# Protein content of mouse RIL-175 hepatocellular carcinoma cells in culture [1-475 of 1901]

RIL-175 is a mouse hepatocellular carcinoma cell line grown in serum-containing medium. Whole-cell lysates were analysed by label-free proteomics. The material combines unmodified cells with cells in which TRPML1 (MCOLN1), the main calcium-releasing cation channel of endosomes and lysosomes, was knocked out. The study used these cells to ask how TRPML1 affects cancer cell migration and adhesion.

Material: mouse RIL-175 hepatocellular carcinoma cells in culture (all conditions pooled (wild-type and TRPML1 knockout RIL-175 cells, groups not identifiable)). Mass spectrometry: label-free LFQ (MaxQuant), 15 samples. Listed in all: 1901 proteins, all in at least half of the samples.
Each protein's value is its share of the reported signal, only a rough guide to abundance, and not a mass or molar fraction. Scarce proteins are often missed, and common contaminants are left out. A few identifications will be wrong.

1. Actg1 [P63260] | 4.5%
2. Hist1h2bp/H2bc3/H2bc7/… [Q8CGP2] | 3.2%
3. Hist2h2aa1/H2ac20 [Q6GSS7] | 2.7%
4. Vim [P20152] | 2%
5. Gapdh [P16858] | 1.8%
6. S100a6 [P14069] | 1.7%
7. Aldoa [P05064] | 1.4%
8. Krt8 [P11679] | 1.4%
9. H3c2 [P84228] | 1.1%
10. Eef1a1 [P10126] | 1%
11. Actc1/Actg2/Acta2/… [P68033] | 0.97%
12. Npm1 [Q61937] | 0.9%
13. Hsp90ab1 [P11499] | 0.82%
14. Hspd1 [P63038] | 0.76%
15. H1-3 [P43277] | 0.75%
16. Hspa8 [P63017] | 0.74%
17. Eno1 [P17182] | 0.7%
18. Tmsb4x [P20065] | 0.65%
19. Ywhaz [P63101] | 0.64%
20. Tubb4b/Tubb4a [P68372] | 0.61%
21. Pkm [P52480] | 0.61%
22. Ptma [P26350] | 0.61%
23. Krt19 [P19001] | 0.6%
24. H4c1 [P62806] | 0.59%
25. Rpl32 [P62911] | 0.51%
26. Tmsb10 [Q6ZWY8] | 0.51%
27. Cfl1 [P18760] | 0.48%
28. Ppia [P17742] | 0.47%
29. Anxa2 [P07356] | 0.46%
30. Krt18 [P05784] | 0.45%
31. Rplp1 [P47955] | 0.44%
32. Nme1 [P15532] | 0.43%
33. Rpl5 [P47962] | 0.4%
34. Pfn1 [P62962] | 0.37%
35. Tpm1 [P58771] | 0.37%
36. Eef1d [P57776] | 0.36%
37. Hspe1 [Q64433] | 0.36%
38. Hnrnpa2b1 [O88569] | 0.34%
39. Ldha [P06151] | 0.34%
40. Actb [P60710] | 0.34%
41. Lgals1 [P16045] | 0.33%
42. Tagln2 [Q9WVA4] | 0.33%
43. Nme2 [Q01768] | 0.32%
44. Slc25a5 [P51881] | 0.32%
45. Rpl29 [P47915] | 0.31%
46. Tpm4 [Q6IRU2] | 0.31%
47. Rplp0 [P14869] | 0.31%
48. Rpl19 [P84099] | 0.3%
49. Hnrnpk [P61979] | 0.29%
50. Rps8 [P62242] | 0.29%
51. Tuba1b [P05213] | 0.29%
52. Phgdh [Q61753] | 0.29%
53. Tcp1 [P11983] | 0.29%
54. Tpi1 [P17751] | 0.28%
55. Pgam1 [Q9DBJ1] | 0.27%
56. Anxa5 [P48036] | 0.27%
57. Hspa5 [P20029] | 0.27%
58. H1-5 [P43276] | 0.27%
59. H1-4 [P43274] | 0.26%
60. Lmna [P48678] | 0.26%
61. Rpsa [P14206] | 0.26%
62. Mdh2 [P08249] | 0.26%
63. Flna [Q8BTM8] | 0.26%
64. Sfpq [Q8VIJ6] | 0.26%
65. Myl6 [Q60605] | 0.25%
66. Rps14 [P62264] | 0.25%
67. Hnrnpu [Q8VEK3] | 0.25%
68. Ran [P62827] | 0.25%
69. Prdx1 [P35700] | 0.24%
70. Tubb5 [P99024] | 0.23%
71. Cltc [Q68FD5] | 0.23%
72. Gsto1 [O09131] | 0.23%
73. Pdia3 [P27773] | 0.23%
74. Rplp2 [P99027] | 0.23%
75. Rpl10/Rpl10l [Q6ZWV3] | 0.23%
76. Ncl [P09405] | 0.22%
77. Cct4 [P80315] | 0.22%
78. Eef2 [P58252] | 0.22%
79. Rps3a [P97351] | 0.21%
80. Rps6 [P62754] | 0.21%
81. Vcp [Q01853] | 0.21%
82. Rps12 [P63323] | 0.21%
83. Hnrnpc [Q9Z204] | 0.2%
84. P4hb [P09103] | 0.2%
85. Atp5f1a [Q03265] | 0.19%
86. Rpl13 [P47963] | 0.19%
87. H2az2/H2az1 [Q3THW5] | 0.18%
88. Set [Q9EQU5] | 0.18%
89. Atp5f1b [P56480] | 0.18%
90. Krt7 [Q9DCV7] | 0.18%
91. Ywhab [Q9CQV8] | 0.18%
92. Sod1 [P08228] | 0.18%
93. Myh9 [Q8VDD5] | 0.18%
94. Rpl23a [P62751] | 0.17%
95. Hspa9 [P38647] | 0.17%
96. Rpl12 [P35979] | 0.17%
97. Ywhae [P62259] | 0.17%
98. Hnrnpa1 [P49312] | 0.17%
99. Pcbp1 [P60335] | 0.17%
100. Msn [P26041] | 0.17%
101. Rps3 [P62908] | 0.17%
102. Hnrnpm [Q9D0E1] | 0.17%
103. Ugdh [O70475] | 0.17%
104. Ywhag [P61982] | 0.16%
105. Rpl4 [Q9D8E6] | 0.16%
106. S100a11 [P50543] | 0.16%
107. Bloc1s5 [Q8R015] | 0.16%
108. Rpl15 [Q9CZM2] | 0.16%
109. Anxa4 [P97429] | 0.16%
110. Rps19 [Q9CZX8] | 0.16%
111. Rps4x [P62702] | 0.16%
112. Txn [P10639] | 0.16%
113. Pgk1 [P09411] | 0.16%
114. Ezr [P26040] | 0.16%
115. Tspan8 [Q8R3G9] | 0.16%
116. Lgals2 [Q9CQW5] | 0.15%
117. Phb2 [O35129] | 0.15%
118. Tkt [P40142] | 0.15%
119. Rps2 [P25444] | 0.15%
120. H1-2 [P15864] | 0.15%
121. Rps5 [P97461] | 0.15%
122. Lasp1 [Q61792] | 0.15%
123. Tpt1 [P63028] | 0.15%
124. Hsp90aa1 [P07901] | 0.15%
125. Flnb [Q80X90] | 0.15%
126. Eef1b [O70251] | 0.15%
127. Slc25a3 [Q8VEM8] | 0.14%
128. Hnrnpa3 [Q8BG05] | 0.14%
129. Hmgb1 [P63158] | 0.14%
130. Calr [P14211] | 0.14%
131. Rps20 [P60867] | 0.14%
132. Rpl7a [P12970] | 0.14%
133. Hmga1 [P17095] | 0.14%
134. Kpnb1 [P70168] | 0.14%
135. Tjp1 [P39447] | 0.13%
136. Pebp1 [P70296] | 0.13%
137. Marcks [P26645] | 0.13%
138. Mybbp1a [Q7TPV4] | 0.13%
139. H1-1 [P43275] | 0.13%
140. Arhgdia [Q99PT1] | 0.13%
141. Hsp90b1 [P08113] | 0.13%
142. Cct6a [P80317] | 0.13%
143. Lrrfip1 [Q3UZ39] | 0.12%
144. Cacybp [Q9CXW3] | 0.12%
145. Rpl17 [Q9CPR4] | 0.12%
146. Eif5a [P63242] | 0.12%
147. Rps15 [P62843] | 0.12%
148. Rpl28 [P41105] | 0.12%
149. Rpl10a [P53026] | 0.12%
150. Eif4a1 [P60843] | 0.12%
151. Anxa1 [P10107] | 0.12%
152. Ranbp1 [P34022] | 0.12%
153. Rpl7 [P14148] | 0.12%
154. Capg [P24452] | 0.12%
155. H1-0 [P10922] | 0.11%
156. Hint1 [P70349] | 0.11%
157. Rpl8 [P62918] | 0.11%
158. Calm3/Calm2/Calm1 [P0DP28] | 0.11%
159. Rpl6 [P47911] | 0.11%
160. Tpm3 [P21107] | 0.11%
161. Eef1g [Q9D8N0] | 0.11%
162. Rpl27 [P61358] | 0.11%
163. Rpl27a [P14115] | 0.11%
164. Rpl11 [Q9CXW4] | 0.11%
165. Rpl18 [P35980] | 0.11%
166. Rpl31 [P62900] | 0.11%
167. Rpl22 [P67984] | 0.11%
168. Rpl26 [P61255] | 0.11%
169. Got2 [P05202] | 0.11%
170. Rps25 [P62852] | 0.11%
171. Ahcy [P50247] | 0.1%
172. Aldh2 [P47738] | 0.1%
173. Dut [Q9CQ43] | 0.1%
174. Cox5b [P19536] | 0.1%
175. Qdpr [Q8BVI4] | 0.1%
176. Tufm [Q8BFR5] | 0.1%
177. Ptbp1 [P17225] | 0.1%
178. Hnrnpl [Q8R081] | 0.1%
179. Rpl3 [P27659] | 0.099%
180. Srsf6 [Q3TWW8] | 0.099%
181. Prdx2 [Q61171] | 0.099%
182. Arpc3 [Q9JM76] | 0.099%
183. Pcbp2/Pcbp3 [Q61990] | 0.099%
184. Anxa3 [O35639] | 0.099%
185. Prdx4 [O08807] | 0.098%
186. Rbbp7 [Q60973] | 0.098%
187. Rpl35 [Q6ZWV7] | 0.098%
188. Dstn [Q9R0P5] | 0.098%
189. Rps27l [Q6ZWY3] | 0.097%
190. Plp2 [Q9R1Q7] | 0.097%
191. Hnrnpab [Q99020] | 0.097%
192. Hmga2 [P52927] | 0.096%
193. Idh1 [O88844] | 0.096%
194. Cdv3 [Q4VAA2] | 0.096%
195. Rpl23 [P62830] | 0.095%
196. Rps17 [P63276] | 0.095%
197. Rpl14 [Q9CR57] | 0.095%
198. Fau [P62862] | 0.094%
199. Sumo2 [P61957] | 0.093%
200. Erh [P84089] | 0.093%
201. Cct5 [P80316] | 0.093%
202. Krt20 [Q9D312] | 0.092%
203. Cdc42 [P60766] | 0.092%
204. Dnttip2 [Q8R2M2] | 0.092%
205. Rps7 [P62082] | 0.09%
206. Rps27a [P62983] | 0.089%
207. Nherf1 [P70441] | 0.088%
208. Aprt [P08030] | 0.088%
209. Lamp1 [P11438] | 0.088%
210. Pa2g4 [P50580] | 0.087%
211. Rps13 [P62301] | 0.086%
212. Glul [P15105] | 0.085%
213. Psmc4 [P54775] | 0.084%
214. Rps21 [Q9CQR2] | 0.084%
215. Rps11 [P62281] | 0.084%
216. Impdh2 [P24547] | 0.084%
217. Rack1 [P68040] | 0.084%
218. Ywhaq [P68254] | 0.083%
219. Basp1 [Q91XV3] | 0.083%
220. Serbp1 [Q9CY58] | 0.082%
221. Snrpd2 [P62317] | 0.082%
222. Cct7 [P80313] | 0.082%
223. Tbca [P48428] | 0.082%
224. Aimp1 [P31230] | 0.082%
225. Nono [Q99K48] | 0.081%
226. Rps26 [P62855] | 0.081%
227. Cbx3 [P23198] | 0.08%
228. Ppp2r1a [Q76MZ3] | 0.079%
229. Vil1 [Q62468] | 0.079%
230. Eprs1 [Q8CGC7] | 0.077%
231. Plec [Q9QXS1] | 0.077%
232. Gstp1 [P19157] | 0.077%
233. Fkbp4 [P30416] | 0.076%
234. Psma1 [Q9R1P4] | 0.076%
235. Actn4 [P57780] | 0.076%
236. Shmt2 [Q9CZN7] | 0.075%
237. Ssb [P32067] | 0.075%
238. Rbbp4 [Q60972] | 0.074%
239. Cct2 [P80314] | 0.074%
240. Rrbp1 [Q99PL5] | 0.074%
241. Canx [P35564] | 0.074%
242. Kars1 [Q99MN1] | 0.073%
243. Psmd2 [Q8VDM4] | 0.073%
244. Rps27 [Q6ZWU9] | 0.073%
245. Sf3a1 [Q8K4Z5] | 0.073%
246. Rpl21 [O09167] | 0.073%
247. Rab1a [P62821] | 0.072%
248. Bsg [P18572] | 0.072%
249. Rps9 [Q6ZWN5] | 0.072%
250. Mthfd1 [Q922D8] | 0.072%
251. Hmgb2 [P30681] | 0.072%
252. Serpinb6 [Q60854] | 0.071%
253. Pdia4 [P08003] | 0.071%
254. Fam107b [Q3TGF2] | 0.071%
255. Psma5 [Q9Z2U1] | 0.071%
256. Adrm1 [Q9JKV1] | 0.071%
257. Rps16 [P14131] | 0.07%
258. Park7 [Q99LX0] | 0.07%
259. Eif4g1 [Q6NZJ6] | 0.07%
260. Aco2 [Q99KI0] | 0.069%
261. Ppid [Q9CR16] | 0.069%
262. Rpl35a [O55142] | 0.069%
263. Srsf10 [Q9R0U0] | 0.069%
264. Psat1 [Q99K85] | 0.069%
265. Pcna [P17918] | 0.069%
266. Cttn [Q60598] | 0.069%
267. Phb1 [P67778] | 0.069%
268. Clic1 [Q9Z1Q5] | 0.069%
269. Rpl24 [Q8BP67] | 0.069%
270. G3bp1 [P97855] | 0.069%
271. Cand1 [Q6ZQ38] | 0.068%
272. Hnrnpf [Q9Z2X1] | 0.068%
273. Slc25a4 [P48962] | 0.068%
274. Lap3 [Q9CPY7] | 0.068%
275. Rps18 [P62270] | 0.068%
276. S100a10 [P08207] | 0.068%
277. Lrpprc [Q6PB66] | 0.068%
278. Timm13 [P62075] | 0.067%
279. Vapa [Q9WV55] | 0.066%
280. Itgb1 [P09055] | 0.066%
281. Rpl34 [Q9D1R9] | 0.066%
282. Cs [Q9CZU6] | 0.065%
283. Grpel1 [Q99LP6] | 0.065%
284. Esd [Q9R0P3] | 0.065%
285. Stip1 [Q60864] | 0.065%
286. Hdlbp [Q8VDJ3] | 0.065%
287. Rbm14 [Q8C2Q3] | 0.064%
288. Cct3 [P80318] | 0.064%
289. Mapre1 [Q61166] | 0.064%
290. Eif2s1 [Q6ZWX6] | 0.063%
291. Ubap2l [Q80X50] | 0.063%
292. Atp5f1d [Q9D3D9] | 0.063%
293. Rpl36 [P47964] | 0.063%
294. Khsrp [Q3U0V1] | 0.062%
295. Hspa4 [Q61316] | 0.062%
296. Ybx1 [P62960] | 0.062%
297. Lrrc59 [Q922Q8] | 0.062%
298. Ctnna1 [P26231] | 0.062%
299. Lgals3 [P16110] | 0.062%
300. Sptbn1 [Q62261] | 0.062%
301. Anp32a [O35381] | 0.062%
302. Akr1b8 [P45377] | 0.061%
303. Nsfl1c [Q9CZ44] | 0.061%
304. Hsph1 [Q61699] | 0.061%
305. Gpi [P06745] | 0.061%
306. Rpl30 [P62889] | 0.061%
307. Npc2 [Q9Z0J0] | 0.061%
308. Rsl1d1 [Q8BVY0] | 0.061%
309. Snu13 [Q9D0T1] | 0.061%
310. Mif [P34884] | 0.06%
311. Ddx5 [Q61656] | 0.06%
312. Eif3b [Q8JZQ9] | 0.06%
313. Gsn [P13020] | 0.06%
314. Cap1 [P40124] | 0.06%
315. Atp5pd [Q9DCX2] | 0.06%
316. Eif4a3 [Q91VC3] | 0.06%
317. Ywhah [P68510] | 0.059%
318. Vars1 [Q9Z1Q9] | 0.059%
319. Nedd4 [P46935] | 0.059%
320. Hnrnpd [Q60668] | 0.059%
321. Bcap31 [Q61335] | 0.058%
322. Rab10 [P61027] | 0.058%
323. Rps28 [P62858] | 0.058%
324. Fasn [P19096] | 0.058%
325. Myof [Q69ZN7] | 0.058%
326. Eif4b [Q8BGD9] | 0.057%
327. Cct8 [P42932] | 0.057%
328. Rbm3 [O89086] | 0.057%
329. Elavl1 [P70372] | 0.056%
330. Cd2ap [Q9JLQ0] | 0.056%
331. Uba1 [Q02053] | 0.055%
332. Khdrbs1 [Q60749] | 0.055%
333. Rac1/Rac3 [P63001] | 0.055%
334. Tpr [F6ZDS4] | 0.054%
335. Abhd12 [Q99LR1] | 0.054%
336. Rpl37a [P61514] | 0.054%
337. Fdps [Q920E5] | 0.054%
338. Hnrnph1 [O35737] | 0.054%
339. Ap2b1 [Q9DBG3] | 0.054%
340. Sarnp [Q9D1J3] | 0.054%
341. Taldo1 [Q93092] | 0.054%
342. Mdh1 [P14152] | 0.053%
343. Tars1 [Q9D0R2] | 0.053%
344. Fbl [P35550] | 0.053%
345. Nolc1 [E9Q5C9] | 0.053%
346. Tardbp [Q921F2] | 0.053%
347. Rps29 [P62274] | 0.053%
348. Rpl13a [P19253] | 0.053%
349. Sh3gl1 [Q62419] | 0.053%
350. Eif3e [P60229] | 0.053%
351. Calu [O35887] | 0.052%
352. Clic4 [Q9QYB1] | 0.052%
353. Psmb6 [Q60692] | 0.052%
354. Wdr1 [O88342] | 0.051%
355. Tln1 [P26039] | 0.051%
356. Plin3 [Q9DBG5] | 0.051%
357. Cox4i1 [P19783] | 0.051%
358. Pfdn2 [O70591] | 0.05%
359. Igf2bp1 [O88477] | 0.05%
360. Rps24 [P62849] | 0.05%
361. Gsta1/Gsta2 [P13745] | 0.049%
362. Sec61b [Q9CQS8] | 0.049%
363. Srsf7 [Q8BL97] | 0.049%
364. Cox5a [P12787] | 0.049%
365. Aars1 [Q8BGQ7] | 0.049%
366. Cox6c [Q9CPQ1] | 0.049%
367. Eif3j1/Eif3j2 [Q3UGC7] | 0.049%
368. Trim28 [Q62318] | 0.049%
369. Uap1l1 [Q3TW96] | 0.048%
370. Prkcsh [O08795] | 0.048%
371. Dhx9 [O70133] | 0.048%
372. Atic [Q9CWJ9] | 0.048%
373. Ube2n [P61089] | 0.048%
374. Srsf3 [P84104] | 0.047%
375. Atp5pb [Q9CQQ7] | 0.047%
376. Pttg1ip [Q8R143] | 0.047%
377. Vdac1 [Q60932] | 0.047%
378. Vapb [Q9QY76] | 0.047%
379. Eif3a [P23116] | 0.047%
380. Dnaja2 [Q9QYJ0] | 0.046%
381. Bclaf1 [Q8K019] | 0.046%
382. Psap [Q61207] | 0.046%
383. Fus [P56959] | 0.046%
384. Uqcrc2 [Q9DB77] | 0.046%
385. Actn1 [Q7TPR4] | 0.046%
386. Rpl36a [P83882] | 0.046%
387. Hdgf [P51859] | 0.046%
388. Sf1 [Q64213] | 0.046%
389. Actr3 [Q99JY9] | 0.046%
390. Psma7 [Q9Z2U0] | 0.045%
391. Slc3a2 [P10852] | 0.045%
392. Acadl [P51174] | 0.045%
393. Vdac2 [Q60930] | 0.045%
394. Ndufa4 [Q62425] | 0.045%
395. Akr1a1 [Q9JII6] | 0.045%
396. Lmnb1 [P14733] | 0.045%
397. Tmpo [Q61033] | 0.045%
398. Atp6v1g1 [Q9CR51] | 0.045%
399. Atp2a2 [O55143] | 0.044%
400. Rbm8a [Q9CWZ3] | 0.044%
401. Fkbp1a [P26883] | 0.044%
402. Snrpa1 [P57784] | 0.044%
403. Got1 [P05201] | 0.044%
404. Sqstm1 [Q64337] | 0.044%
405. Actr2 [P61161] | 0.044%
406. Dbi [P31786] | 0.044%
407. Eif2s3x/Eif2s3y [Q9Z0N1] | 0.043%
408. Eif3g [Q9Z1D1] | 0.043%
409. Crocc [Q8CJ40] | 0.043%
410. Mcm4 [P49717] | 0.043%
411. Prdx6 [O08709] | 0.043%
412. Dhx15 [O35286] | 0.043%
413. Rab6a [P35279] | 0.043%
414. Rab7a [P51150] | 0.043%
415. Atp1a1 [Q8VDN2] | 0.043%
416. Rpl18a [P62717] | 0.043%
417. G3bp2 [P97379] | 0.043%
418. Gprc5a [Q8BHL4] | 0.043%
419. Psmc2 [P46471] | 0.043%
420. Rtn4 [Q99P72] | 0.042%
421. Rcc2 [Q8BK67] | 0.042%
422. Atp5if1 [O35143] | 0.042%
423. St13 [Q99L47] | 0.042%
424. Ppp1ca [P62137] | 0.042%
425. Rhoa [Q9QUI0] | 0.042%
426. Pabpc1 [P29341] | 0.042%
427. Eif1a/Eif1ax [Q60872] | 0.041%
428. Rps15a [P62245] | 0.041%
429. Dek [Q7TNV0] | 0.041%
430. Ctnnb1 [Q02248] | 0.041%
431. Tnpo1 [Q8BFY9] | 0.041%
432. Dazap1 [Q9JII5] | 0.041%
433. Ndufs6 [P52503] | 0.041%
434. Eif3i [Q9QZD9] | 0.041%
435. Abce1 [P61222] | 0.04%
436. Csde1 [Q91W50] | 0.04%
437. Cox6b1 [P56391] | 0.04%
438. Psmb7 [P70195] | 0.04%
439. Sptan1 [P16546] | 0.04%
440. Npm3 [Q9CPP0] | 0.04%
441. Arf4 [P61750] | 0.04%
442. Pgd [Q9DCD0] | 0.04%
443. Oxct1 [Q9D0K2] | 0.04%
444. Eif2a [Q8BJW6] | 0.04%
445. Slc16a1 [P53986] | 0.04%
446. Septin11 [Q8C1B7] | 0.04%
447. Anxa13 [Q99JG3] | 0.04%
448. Ruvbl2 [Q9WTM5] | 0.04%
449. Srsf1 [Q6PDM2] | 0.039%
450. Caprin1 [Q60865] | 0.039%
451. Eif6 [O55135] | 0.039%
452. Cnn3 [Q9DAW9] | 0.039%
453. Snx3 [O70492] | 0.039%
454. Rps10 [P63325] | 0.039%
455. Srrm2 [Q8BTI8] | 0.039%
456. Rab11b/Rab11a [P46638] | 0.039%
457. Eci1 [P42125] | 0.039%
458. Aldh18a1 [Q9Z110] | 0.039%
459. Etfa [Q99LC5] | 0.039%
460. Ddx21 [Q9JIK5] | 0.039%
461. Septin2 [P42208] | 0.039%
462. Rpl9 [P51410] | 0.039%
463. Cnbp [P53996] | 0.039%
464. Tsc22d1 [P62500] | 0.039%
465. Dync1h1 [Q9JHU4] | 0.039%
466. Mtco2 [P00405] | 0.038%
467. Ddx39b [Q9Z1N5] | 0.038%
468. Psmc3 [O88685] | 0.038%
469. Pnn [O35691] | 0.037%
470. Nes [Q6P5H2] | 0.037%
471. Cast [P51125] | 0.037%
472. Prps1 [Q9D7G0] | 0.037%
473. Adss2 [P46664] | 0.037%
474. Capza1 [P47753] | 0.037%
475. Ppil1 [Q9D0W5] | 0.037%

Cytoplasmic actin, core histones, vimentin and glycolytic enzymes such as GAPDH, aldolase A and enolase rank near the top, as expected for a proliferating cultured line. The simple-epithelial keratins 8, 18 and 19 appear alongside abundant vimentin, so these carcinoma cells carry both epithelial and mesenchymal intermediate filaments. Because wild-type and knockout cells are pooled, the ranking describes the line as a whole rather than either genotype.